== Human fasting plasma cholesteryl esters, triacylglycerols, free fatty acids and ceramides at baseline (rows 1–277 of 555) ==

These lipids come from fasting plasma of healthy adults aged 18 to 45, sampled before a crossover feeding trial of low versus high glycemic load diets. This injection was run without differential mobility separation and targets cholesteryl esters, triacylglycerols, diacylglycerols, free fatty acids and ceramide-type sphingolipids by multiple reaction monitoring. Triacylglycerols are named by one identified acyl chain followed by the summed composition of the other two (for example, TG 18:1_34:1).

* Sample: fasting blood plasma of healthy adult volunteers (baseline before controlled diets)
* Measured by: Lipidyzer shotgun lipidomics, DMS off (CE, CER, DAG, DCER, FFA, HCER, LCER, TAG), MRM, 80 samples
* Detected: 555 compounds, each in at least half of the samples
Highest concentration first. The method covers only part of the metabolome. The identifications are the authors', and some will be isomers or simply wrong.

* CE 18:2
* CE 18:1
* CE 16:0
* CE 20:4
* TG 18:1_34:1
* TG 18:1_34:2
* TG 16:0_36:3
* TG 18:2_34:1
* FA 18:1
* TG 16:0_36:2
* TG 18:2_34:2
* FA 16:0
* TG 18:1_36:3
* TG 18:1_36:2
* FA 18:2
* TG 16:0_36:4
* CE 16:1
* FA 18:0
* TG 16:0_34:2
* CE 18:3
* TG 18:2_36:2
* TG 16:0_34:1
* TG 18:2_36:3
* TG 18:1_32:1
* TG 18:1_36:4
* CE 18:0
* TG 18:1_34:3
* TG 18:1_32:0
* TG 18:2_32:1
* CE 20:3
* TG 18:1_34:0
* TG 18:2_32:0
* CE 20:5
* CE 22:6
* TG 18:1_36:1
* TG 16:1_36:3
* TG 16:0_34:3
* TG 18:2_34:0
* TG 18:2_34:3
* CE 14:0
* TG 18:2_36:4
* TG 18:1_32:2
* TG 16:1_34:1
* TG 16:0_36:1
* TG 16:1_34:2
* TG 16:1_36:2
* TG 18:0_36:3
* TG 18:3_34:1
* TG 18:2_36:1
* TG 14:0_36:3
* TG 18:0_34:1
* TG 18:0_34:2
* TG 18:0_36:2
* TG 18:3_34:2
* TG 16:0_32:1
* TG 14:0_36:2
* FA 16:1
* TG 18:1_30:0
* FA 14:0
* TG 16:0_36:5
* TG 16:1_36:4
* TG 20:4_34:1
* TG 18:3_36:2
* TG 18:1_36:5
* TG 18:0_36:4
* TG 16:0_32:2
* TG 18:3_36:3
* TG 18:2_32:2
* TG 18:1_30:1
* TG 20:4_34:2
* TG 16:0_34:0
* TG 14:0_34:1
* TG 14:0_34:2
* CE 17:0
* FA 18:3
* TG 18:2_30:0
* TG 20:4_36:2
* CE 15:0
* TG 18:1_33:1
* TG 16:0_32:0
* FA 20:4
* FA 17:0
* TG 18:1_38:5
* TG 22:6_34:1
* TG 18:1_35:1
* TG 20:4_36:3
* FA 20:3
* TG 18:2_30:1
* TG 16:0_38:4
* FA 22:1
* TG 16:0_38:5
* TG 18:2_36:5
* TG 14:0_36:4
* TG 22:6_34:2
* DG 18:1_18:2
* DG 18:1_18:1
* TG 18:1_38:4
* TG 22:5_34:1
* TG 18:2_33:1
* TG 20:3_34:1
* FA 12:0
* TG 16:1_32:1
* TG 16:0_38:3
* CE 22:5
* TG 18:1_34:4
* TG 18:2_35:2
* TG 17:0_36:3
* TG 18:2_35:1
* FA 15:0
* TG 20:4_36:1
* TG 20:3_34:2
* TG 22:5_34:2
* TG 18:3_36:4
* TG 16:0_35:2
* TG 18:2_38:5
* FA 24:1
* TG 18:0_32:1
* TG 18:1_38:6
* TG 16:0_40:6
* TG 16:1_36:1
* TG 18:0_36:1
* DG 16:0_18:0 | found in 79 of 80
* Cer 18:1;O2/24:0
* TG 18:0_34:0
* TG 16:0_38:6
* TG 18:0_32:0
* TG 16:1_34:3
* TG 18:0_34:3
* TG 16:0_40:7
* TG 17:0_36:2
* TG 16:0_30:1 | found in 79 of 80
* TG 18:2_38:4
* TG 18:1_36:0
* TG 18:1_30:2
* TG 18:1_28:0 | found in 79 of 80
* TG 18:3_32:0
* TG 15:0_36:3
* FA 22:6
* TG 20:2_34:1
* TG 18:1_38:3
* TG 16:1_34:0
* DG 16:0_18:1
* TG 18:3_32:1
* TG 18:3_34:3
* TG 20:4_36:4
* TG 16:0_30:0
* Hex2Cer 16:0
* TG 16:1_32:0
* TG 14:0_34:3
* FA 20:1
* TG 18:3_34:0
* TG 18:1_33:0
* TG 14:0_36:1
* TG 18:2_33:2
* TG 16:0_33:1
* TG 18:3_36:1
* TG 14:0_32:1 | found in 79 of 80
* TG 18:2_36:0
* TG 18:2_34:4
* TG 20:2_34:2
* TG 15:0_36:2
* TG 18:2_38:6
* TG 16:1_32:2
* TG 18:1_31:0
* TG 16:0_38:2
* TG 20:3_36:2
* TG 16:0_36:0
* TG 18:1_32:3
* TG 20:4_32:1
* TG 12:0_36:3
* CE 20:2
* TG 20:5_34:1
* TG 16:0_35:1
* TG 20:3_36:3
* TG 20:1_34:1
* FA 22:0
* FA 14:1
* TG 16:0_32:3
* TG 17:0_34:2
* TG 18:2_28:0 | found in 79 of 80
* TG 20:4_32:0
* TG 18:1_38:2
* TG 12:0_36:2
* TG 22:6_36:3
* TG 18:0_32:2
* TG 17:0_34:1
* TG 18:0_38:5
* TG 22:6_36:2
* TG 20:5_34:2
* TG 20:1_34:2
* FA 20:0
* TG 16:0_34:4
* TG 18:2_33:0
* FA 22:5
* FA 20:2
* TG 16:1_36:5
* TG 17:0_36:4
* TG 18:2_30:2
* TG 18:2_38:3
* TG 16:0_33:2
* TG 22:4_34:1
* CE 18:4
* TG 20:4_34:3
* TG 20:4_34:0
* TG 16:0_30:2
* TG 18:2_31:0
* TG 12:0_34:1 | found in 79 of 80
* DG 16:0_18:2 | found in 79 of 80
* TG 18:0_36:0
* TG 16:0_40:5
* TG 18:0_36:5
* TG 15:0_34:2
* TG 14:1_34:1
* TG 15:0_34:1
* TG 12:0_34:2
* TG 22:6_32:1
* TG 14:0_32:2 | found in 78 of 80
* TG 22:4_34:2
* Cer 18:1;O2/24:1
* TG 18:0_38:6
* TG 14:0_32:0 | found in 79 of 80
* CE 20:0
* TG 18:1_28:1
* TG 16:0_40:8
* TG 20:5_36:2
* TG 15:0_36:4
* TG 20:5_36:3
* TG 14:0_34:0
* TG 14:1_34:2
* TG 22:6_32:0
* Cer 18:1;O2/22:0
* TG 16:0_39:1
* TG 20:3_32:1
* TG 18:2_32:3
* TG 22:5_36:2
* TG 18:1_31:1
* FA 24:0
* TG 22:5_36:3
* TG 18:3_32:2
* TG 18:2_38:2
* CE 14:1
* TG 20:1_36:3
* TG 18:1_40:6
* FA 22:2
* TG 18:1_40:7
* TG 20:1_36:2
* DG 16:0_16:0 | found in 78 of 80
* TG 18:0_30:0 | found in 78 of 80
* TG 18:1_36:6
* FA 20:5
* TG 18:0_38:4
* TG 18:1_35:0
* DG 16:1_18:1 | found in 69 of 80
* TG 14:1_36:2
* TG 16:1_38:5
* TG 16:0_37:2
* TG 20:2_36:3
* FA 22:4
* TG 16:0_28:0 | found in 73 of 80
* TG 20:2_36:2
* TG 18:3_30:0 | found in 79 of 80
* TG 22:5_32:1
* DG 18:0_18:1 | found in 77 of 80
* TG 20:3_36:4
* DG 14:1_18:1 | found in 71 of 80
* TG 22:6_34:3
* TG 16:1_30:0 | found in 76 of 80
* TG 16:1_38:4
* TG 16:0_36:6
* TG 22:6_36:4
* DG 20:0_20:0 | found in 79 of 80
* CE 20:1
* TG 20:3_32:0
* TG 14:0_36:5
* TG 22:6_34:0
* TG 20:4_32:2
* HexCer with a 24:0 acyl chain

Cholesteryl linoleate is by far the most abundant species, ahead of cholesteryl oleate and palmitate, consistent with lecithin–cholesterol acyltransferase transferring mostly linoleate from phosphatidylcholine onto cholesterol in circulating lipoproteins. The triacylglycerols near the top are built mainly from palmitate, oleate and linoleate, and oleic, palmitic and linoleic acids are the leading free fatty acids. Ceramides and hexosylceramides are minor species in this panel.